**NCU10258, Transcription factor in Neurospora crassa [V5IPR6]**

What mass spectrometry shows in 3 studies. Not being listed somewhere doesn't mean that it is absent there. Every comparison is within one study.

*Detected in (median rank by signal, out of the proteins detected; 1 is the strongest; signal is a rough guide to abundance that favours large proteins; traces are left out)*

  mycelium: rank 1400 of 3600 (1 study)
  cultured cells: rank 1500 of 3200 (2 studies, 1400 to 1600)
  conidia: rank 1800 of 3600 (1 study)